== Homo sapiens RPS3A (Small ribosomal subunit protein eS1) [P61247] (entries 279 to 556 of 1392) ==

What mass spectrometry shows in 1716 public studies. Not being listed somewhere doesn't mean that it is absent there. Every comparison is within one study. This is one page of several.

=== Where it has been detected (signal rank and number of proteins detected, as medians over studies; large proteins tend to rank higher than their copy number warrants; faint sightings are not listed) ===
• bronchial epithelial cells (Homo sapiens with Severe acute respiratory syndrome-related coronavirus)  no. 140 of 5400 (1 study)
• intermediate monocytes  no. 120 of 4100 (1 study)
• Huh-7 Lunet cells  no. 99 of 2700 (1 study)
• HPDE cells  no. 96 of 2500 (1 study)
• HCCLM3 cells  no. 150 of 5800 (1 study)
• iPSC-derived midbrain progenitor cells  no. 160 of 6700 (1 study)
• CD8+ CAR-T cells  no. 150 of 6400 (1 study)
• OMM2.5 cells  no. 110 of 3400 (1 study)
• CD3+ T cells  no. 110 of 3100 (1 study)
• SK-MEL-239 cells  no. 130 of 4700 (1 study)
• HT-29 cells  no. 160 of 7100 (6 studies, 91 to 310)
• A549 cells (Homo sapiens with Influenza B virus)  no. 140 of 5300 (1 study)
• MFM223 and MDA-MB-231 cells  no. 160 of 6900 (1 study)
• LN-18 cells  no. 93 of 2300 (1 study)
• Huh7 cells (Homo sapiens with SARS coronavirus)  no. 160 of 6500 (1 study)
• U251 cells  no. 140 of 5400 (3 studies, 98 to 150)
• astrocytes (Homo sapiens with Human immunodeficiency virus 1 with Severe acute respiratory syndrome coronavirus 2)  no. 150 of 5600 (1 study)
• cerebral organoids  no. 140 of 5400 (9 studies, middle half 130 to 200)
• 2102Ep cells  no. 110 of 3200 (1 study)
• cytotrophoblast progenitor cells  no. 110 of 2900 (1 study)
• IGROV1 cells  no. 140 of 5200 (1 study)
• pancreatic stellate cells  no. 100 of 2600 (2 studies, 67 to 140)
• peripheral blood AML blasts  no. 150 of 5500 (1 study)
• MDA-MB-468 cells  no. 150 of 5600 (5 studies, 64 to 180)
• C3A cells  no. 120 of 3400 (1 study)
• astrocytes (Homo sapiens with Severe acute respiratory syndrome coronavirus 2)  no. 150 of 5600 (1 study)
• colon goblet cells  no. 160 of 6800 (1 study)
• OSU-CLL cells  no. 58 of 840 (1 study)
• renal proximal tubular epithelial cells  no. 170 of 7500 (1 study)
• SUIT-2 cells  no. 96 of 2300 (2 studies, 83 to 110)
• SUM159PT cells  no. 150 of 5600 (6 studies, 57 to 360)
• H4 neuroglioma cells  no. 120 of 3500 (1 study)
• Expi293F cells  no. 120 of 3400 (1 study)
• MUTZ-3 cells  no. 130 of 4200 (1 study)
• urothelial tumor cells  no. 120 of 3700 (1 study)
• colorectal cancer organoids  no. 140 of 4600 (4 studies, 73 to 160)
• BxPC-3 cells  no. 110 of 2800 (4 studies, 100 to 120)
• fibroblasts (Homo sapiens with Murine respirovirus)  no. 170 of 7300 (1 study)
• mesenchymal stem cells  no. 140 of 4800 (4 studies, 120 to 290)
• T2 cells  no. 140 of 4700 (1 study)
• astrocytes  no. 130 of 4000 (3 studies, 120 to 140)
• TEX cells  no. 170 of 6800 (1 study)
• neural progenitor cells  no. 130 of 4000 (6 studies, 61 to 540)
• A673 cells  no. 160 of 5900 (2 studies, 140 to 180)
• AC16 cells (Homo sapiens with Severe acute respiratory syndrome coronavirus 2)  no. 140 of 4400 (1 study)
• pancreatic cancer cells  no. 160 of 6300 (3 studies, 140 to 400)
• T-ALL cells  no. 140 of 4800 (2 studies, 39 to 250)
• SCC13 cells  no. 140 of 4400 (1 study)
• LS174T cells  no. 140 of 4700 (2 studies, 89 to 200)
• renal proximal tubular epithelial cells (Homo sapiens with BK polyomavirus)  no. 180 of 7500 (1 study)
• NIH:OVCAR-3 cells  no. 140 of 4900 (1 study)
• NUGC cells  no. 98 of 2200 (1 study)
• HFFF2 cells (Homo sapiens with Human betaherpesvirus 5)  no. 170 of 6800 (1 study)
• N/TERT-1 keratinocytes  no. 170 of 6900 (1 study)
• placenta barrier model  no. 170 of 7000 (1 study)
• cancer-associated fibroblasts  no. 170 of 6700 (2 studies)
• HSB-2 cells  no. 120 of 3300 (1 study)
• A1847 cells  no. 140 of 4400 (1 study)
• SK-N-BE(2)-C cells  no. 140 of 4700 (1 study)
• T-REx-293 cells  no. 180 of 7100 (2 studies, 110 to 240)
• HCC827 cells  no. 140 of 4500 (2 studies, 130 to 150)
• epithelial cells  no. 110 of 2900 (1 study)
• induced regulatory T cells  no. 120 of 3500 (1 study)
• HaCaT cells  no. 99 of 2200 (10 studies, middle half 92 to 110)
• Caki-2 cells  no. 97 of 2100 (2 studies, 85 to 110)
• ascending colon  no. 100 of 2300 (1 study)
• OE19 cells  no. 120 of 3200 (1 study)
• H292 cells  no. 87 of 1700 (1 study)
• OVCAR-8 cells  no. 170 of 6000 (3 studies, 130 to 350)
• A431/CCKBR cells  no. 130 of 3500 (1 study)
• DKFZ-BT40 cells  no. 160 of 5600 (1 study)
• HFF-1 cells (Homo sapiens with Monkeypox virus)  no. 120 of 3000 (1 study)
• Ewing sarcoma xenograft tumors (Homo sapiens with Mus musculus)  no. 160 of 5600 (1 study)
• H1944 cells  no. 110 of 2700 (1 study)
• articular chondrocytes  no. 140 of 4000 (2 studies, 100 to 170)
• intrahepatic cholangiocarcinoma cell lines  no. 110 of 2700 (1 study)
• CHP-212 cells  no. 95 of 1900 (1 study)
• HFF-1 cells  no. 150 of 4700 (4 studies, 100 to 250)
• oral squamous cell carcinoma  no. 150 of 4600 (1 study)
• iPSC-derived podocytes  no. 130 of 3400 (1 study)
• A549 cells (Homo sapiens with Simian adenovirus Y25 with Severe acute respiratory syndrome coronavirus 2)  no. 180 of 6400 (1 study)
• MCF10A cells  no. 130 of 3400 (11 studies, middle half 100 to 160)
• BPH1 cells  no. 87 of 1600 (1 study)
• THP-1 cells (Homo sapiens with Mycobacterium marinum)  no. 120 of 3100 (1 study)
• 786-O cells  no. 89 of 1600 (3 studies, 74 to 270)
• HFE145 cells  no. 110 of 2400 (1 study)
• cartilage chondrocytes  no. 120 of 3100 (1 study)
• MM.1S cells  no. 170 of 5600 (8 studies, middle half 120 to 220)
• OV231 cells  no. 190 of 7200 (1 study)
• T cells  no. 140 of 3700 (7 studies, 47 to 350)
• RD cells  no. 200 of 7700 (2 studies, 69 to 320)
• 451Lu cells  no. 140 of 4000 (1 study)
• conventional CD4+ T cells  no. 120 of 3000 (1 study)
• MKL-1 cells (Homo sapiens with Merkel cell polyomavirus)  no. 140 of 3900 (1 study)
• colon cancer cells  no. 180 of 6100 (1 study)
• HFE cells  no. 92 of 1700 (1 study)
• myoblasts (Homo sapiens with Zika virus)  no. 130 of 3300 (1 study)
• SU.86.86 cells  no. 200 of 7900 (1 study)
• LNCaP cells  no. 160 of 5000 (8 studies, middle half 130 to 260)
• SNU-C5 cells  no. 200 of 8000 (1 study)
• keratinocytes  no. 150 of 4100 (6 studies, 63 to 360)
• embryoid bodies  no. 190 of 7200 (1 study)
• NCI-H1568 cells  no. 190 of 7200 (1 study)
• urothelial tumoroids  no. 140 of 3800 (1 study)
• pancreatic islets  no. 160 of 4700 (3 studies, 79 to 160)
• HEK293A cells  no. 150 of 4400 (1 study)
• LUHMES cells  no. 160 of 4700 (2 studies, 60 to 250)
• bone marrow stromal cells  no. 120 of 2800 (2 studies, 93 to 150)
• hTERT-BJ-5ta fibroblasts  no. 110 of 2300 (1 study)
• peripheral blood leukocytes  no. 150 of 4100 (1 study)
• skin organoid epidermis  no. 190 of 7100 (1 study)
• induced neurons  no. 180 of 5900 (5 studies, 110 to 310)
• A-498 cells  no. 170 of 5300 (2 studies, 110 to 230)
• PL45 cells  no. 120 of 2500 (1 study)
• myoblasts  no. 120 of 2700 (2 studies)
• LP-1 cells  no. 210 of 8100 (1 study)
• OPM-2 cells  no. 210 of 8100 (1 study)
• proximal tubular epithelial cells  no. 190 of 6400 (1 study)
• gingival fibroblasts (Homo sapiens with Human alphaherpesvirus 1)  no. 170 of 5200 (1 study)
• RPE1 cells  no. 130 of 3000 (6 studies, 48 to 210)
• thymus  no. 130 of 3100 (1 study)
• SK-N-SH cells (Homo sapiens with Severe acute respiratory syndrome coronavirus 2)  no. 160 of 4600 (1 study)
• NCI-H838 cells  no. 130 of 3100 (1 study)
• transplanted colon organoids  no. 160 of 4700 (1 study)
• iPSC-derived neuronal cells  no. 210 of 7600 (1 study)
• WI-38 cells  no. 120 of 2500 (1 study)
• U2OS cells  no. 170 of 4800 (20 studies, middle half 140 to 210)
• adipose-derived stem cells  no. 130 of 3100 (1 study)
• head and neck squamous cell carcinoma tumor  no. 230 of 9200 (1 study)
• Capan-2 cells  no. 120 of 2400 (3 studies, 100 to 150)
• brainstem organoids  no. 130 of 3000 (1 study)
• skin fibroblasts  no. 150 of 3900 (10 studies, middle half 94 to 250)
• HepG2 cells  no. 180 of 5700 (22 studies, middle half 100 to 260)
• regulatory T cells  no. 140 of 3100 (1 study)
• HFFF-TERT fibroblasts (Homo sapiens with Human betaherpesvirus 5)  no. 200 of 7000 (2 studies, 130 to 280)
• lentoid bodies  no. 230 of 8700 (1 study)
• hESC-derived organoids  no. 210 of 7200 (1 study)
• exocrine pancreas parenchyma  no. 120 of 2500 (1 study)
• pancreatic duct-like organoids  no. 180 of 5200 (2 studies, 120 to 240)
• placental villi  no. 140 of 3200 (1 study)
• BT-20 cells  no. 190 of 6000 (2 studies, 99 to 280)
• 1BR3-hTERT cells  no. 210 of 7400 (1 study)
• KGN cells  no. 160 of 4100 (3 studies, 130 to 190)
• ABC-1 cells  no. 140 of 3300 (1 study)
• NALM-6 cells  no. 220 of 8100 (1 study)
• KYSE-270 cells  no. 230 of 8300 (1 study)
• RCC4 cells  no. 200 of 6300 (1 study)
• rectal cancer  no. 160 of 4000 (1 study)
• bone marrow mesenchymal stromal cells  no. 180 of 4800 (2 studies, 170 to 180)
• SK-BR-3 cells  no. 190 of 5600 (3 studies, 86 to 290)
• ERα-CALUX cells  no. 180 of 4700 (1 study)
• MKN45 cells  no. 130 of 2400 (1 study)
• MDA-MB-231-LM2 cells  no. 190 of 5600 (1 study)
• LOUCY cells  no. 160 of 3600 (1 study)
• 3D bone model  no. 150 of 3300 (1 study)
• naive B cells  no. 150 of 3300 (2 studies, 130 to 160)
• MOLM-13 cells  no. 180 of 4800 (4 studies, 22 to 300)
• EA.hy926 cells  no. 230 of 7900 (2 studies, 170 to 290)
• pelvis bone marrow  no. 190 of 5500 (1 study)
• VCaP cells  no. 210 of 6300 (2 studies, 130 to 280)
• OVSAHO cells  no. 180 of 5000 (1 study)
• coronary artery endothelial cells  no. 160 of 3900 (4 studies, 97 to 310)
• C-33 A cells  no. 96 of 1400 (1 study)
• UPMM3 cells  no. 150 of 3200 (1 study)
• PANC-1 cells  no. 160 of 3800 (10 studies, middle half 110 to 200)
• Huh1 cells  no. 200 of 5900 (2 studies, 100 to 300)
• nasal epithelium ALI culture (Homo sapiens with Severe acute respiratory syndrome coronavirus 2)  no. 170 of 4300 (1 study)
• distal colon  no. 100 of 1600 (1 study)
• placental villi (Homo sapiens with Zika virus)  no. 150 of 3200 (1 study)
• THP-1 macrophages  no. 170 of 4000 (10 studies, middle half 110 to 250)
• metastatic pancreatic ductal adenocarcinoma tumor  no. 220 of 7000 (1 study)
• proximal colon  no. 100 of 1600 (1 study)
• pelvis  no. 200 of 5400 (1 study)
• brain organoids (Homo sapiens with Oropouche virus)  no. 190 of 5200 (1 study)
• umbilical vein endothelial cells  no. 170 of 4100 (6 studies, 99 to 290)
• microglia  no. 230 of 7200 (1 study)
• AsPC-1 cells  no. 170 of 4000 (3 studies, 150 to 350)
• NCI-H292 cells  no. 120 of 2000 (1 study)
• RC-K8 cells  no. 240 of 7800 (1 study)
• A549 cells (Homo sapiens with Severe acute respiratory syndrome coronavirus 2)  no. 170 of 4100 (4 studies, 91 to 230)
• NLF cells  no. 160 of 3600 (1 study)
• H1792 cells  no. 140 of 2900 (1 study)
• SCaBER cells  no. 200 of 5400 (1 study)
• Huh7 cells (Homo sapiens with Zika virus)  no. 120 of 1800 (1 study)
• trophoblast stem cells  no. 200 of 5200 (2 studies, 85 to 310)
• HFF-1 cells (Homo sapiens with Human betaherpesvirus 5)  no. 190 of 5100 (1 study)
• podocytes  no. 140 of 2700 (2 studies, 100 to 180)
• ventricular zone  no. 140 of 2600 (1 study)
• nasal epithelium ALI culture  no. 180 of 4300 (1 study)
• MDA-MB-435 cells  no. 120 of 2000 (1 study)
• Hs 766T cells  no. 130 of 2400 (2 studies, 120 to 150)
• endothelial cells  no. 140 of 2700 (2 studies, 99 to 180)
• naive pluripotent stem cells  no. 180 of 4300 (1 study)
• ALL-SIL cells  no. 160 of 3300 (1 study)
• AML cells  no. 210 of 5800 (4 studies, 90 to 330)
• OVCAR-3 cells  no. 240 of 7300 (3 studies, 210 to 260)
• SK-OV-3 cells  no. 160 of 3400 (6 studies, 62 to 330)
• iPSC-derived macrophages  no. 190 of 4500 (4 studies, 160 to 290)
• IMR-32 cells  no. 160 of 3200 (1 study)
• testicular peritubular cells  no. 140 of 2600 (2 studies, 110 to 170)
• olfactory neuroepithelial cells  no. 150 of 2900 (1 study)
• cholangiocytes  no. 240 of 7500 (1 study)
• KARPAS-45 cells  no. 160 of 3400 (1 study)
• dermal microvascular endothelial cells  no. 230 of 6700 (2 studies, 220 to 240)
• BT40 cells  no. 190 of 4600 (1 study)
• neural stem cell spheroids  no. 150 of 2600 (1 study)
• PNT1A cells  no. 210 of 5300 (1 study)
• CFPAC-1 cells  no. 130 of 2200 (2 studies, 120 to 140)
• B cells  no. 150 of 2900 (3 studies, 140 to 840)
• prostate tumor xenograft  no. 110 of 1500 (1 study)
• Panc 10.05 cells  no. 210 of 5500 (1 study)
• CuFi-5 cells  no. 170 of 3700 (1 study)
• SCC-25 cells  no. 160 of 3300 (1 study)
• 92-1 cells  no. 160 of 2900 (1 study)
• HPAC cells  no. 140 of 2400 (3 studies, 130 to 400)
• memory T cells  no. 210 of 5500 (1 study)
• WaGa cells (Homo sapiens with Merkel cell polyomavirus)  no. 190 of 4200 (1 study)
• RERF-LC-KJ cells  no. 160 of 3300 (1 study)
• H1975 cells  no. 160 of 3000 (1 study)
• patient-derived glioblastoma cells  no. 190 of 4100 (1 study)
• NBL-S cells  no. 180 of 3900 (1 study)
• AC16 cells  no. 240 of 6500 (2 studies, 150 to 320)
• bone marrow reticulocytes  no. 120 of 1700 (1 study)
• MRC-5 cells  no. 170 of 3500 (3 studies, 160 to 330)
• CD4+ T cells  no. 210 of 5200 (4 studies, 86 to 290)
• HFFF-TERT fibroblasts (Homo sapiens with Vaccinia virus)  no. 240 of 6900 (2 studies, 160 to 330)
• H1688 cells  no. 140 of 2200 (1 study)
• lung tumor  no. 200 of 4700 (5 studies, 170 to 530)
• T47D cells  no. 200 of 4300 (8 studies, middle half 170 to 230)
• GP2d cells  no. 240 of 6200 (1 study)
• triple-negative breast cancer cells  no. 140 of 2300 (1 study)
• neuroblastoma cells  no. 120 of 1600 (3 studies, 90 to 370)
• synovial membrane  no. 250 of 7000 (1 study)
• cortical plate  no. 150 of 2600 (1 study)
• A375R cells  no. 230 of 5600 (1 study)
• iPSC-derived endothelial cells  no. 250 of 6700 (1 study)
• lung adenocarcinoma cells  no. 230 of 5600 (3 studies, 30 to 300)
• colon  no. 180 of 3500 (10 studies, middle half 170 to 260)
• A549-hACE2 cells (Homo sapiens with Severe acute respiratory syndrome coronavirus 2)  no. 250 of 6700 (1 study)
• A549-hACE2 cells  no. 260 of 6700 (1 study)
• epidermis  no. 140 of 1900 (5 studies, 56 to 540)
• stem cell-derived cardiomyocyte aggregates  no. 200 of 4000 (1 study)
• TT cells  no. 280 of 8100 (1 study)
• HD-MB03 cells  no. 210 of 4300 (2 studies, 170 to 240)
• UM-UC-3 cells  no. 200 of 4100 (2 studies, 70 to 340)
• iPSC-derived neural cells  no. 290 of 8300 (1 study)
• medulloblastoma tumor  no. 290 of 8300 (1 study)
• Caki-1 cells  no. 150 of 2200 (3 studies, 83 to 270)
• HSC-6 cells  no. 180 of 3200 (1 study)
• HFFF-TERT fibroblasts  no. 260 of 6900 (2 studies, 180 to 350)
• bone marrow mesenchymal progenitor cells  no. 190 of 3500 (1 study)
• LM3 cells  no. 230 of 5300 (1 study)
• kidney organoids  no. 200 of 3800 (2 studies, 130 to 270)
• SEM cells  no. 290 of 8100 (1 study)
• iPSC-derived cardiomyocyte differentiation culture  no. 210 of 4400 (1 study)
• LN-229 cells  no. 140 of 2000 (2 studies, 130 to 160)
• stratum corneum  no. 190 of 3500 (1 study)
• RPMI-8226 cells  no. 230 of 4900 (3 studies, 93 to 260)
• chorionic villi  no. 110 of 1100 (2 studies, 78 to 140)
• OMM2.3 cells  no. 190 of 3300 (1 study)
• thyroid gland  no. 210 of 4000 (3 studies, 150 to 570)
• UMRC-2 cells  no. 160 of 2400 (1 study)
• T24 cells  no. 220 of 4400 (4 studies, 110 to 240)
• HepAD38 cells  no. 220 of 4400 (1 study)
• pluripotent stem cell-derived neurons  no. 210 of 4100 (1 study)
• UPMM2 cells  no. 180 of 3000 (1 study)
• dermal fibroblasts  no. 240 of 5300 (10 studies, middle half 180 to 270)
• K029A cells  no. 270 of 6600 (1 study)
• KURAMOCHI cells  no. 240 of 5100 (1 study)
• diffuse intrinsic pontine glioma cells  no. 170 of 2600 (1 study)
• HFFF2 cells  no. 270 of 6700 (1 study)
• Huh7 cells (Homo sapiens with Dengue virus)  no. 140 of 1800 (1 study)
• iPSC-derived midbrain dopaminergic neurons  no. 280 of 6800 (2 studies, 250 to 310)
• PC-3 and PC-3M cells  no. 170 of 2600 (1 study)
• patient-derived tumoroids  no. 270 of 6600 (1 study)
• induced hepatocytes  no. 260 of 5900 (1 study)
• pancreatic tumor  no. 240 of 5100 (4 studies, 110 to 420)
• THP-1 macrophages (Homo sapiens with Vaccinia virus)  no. 290 of 7200 (1 study)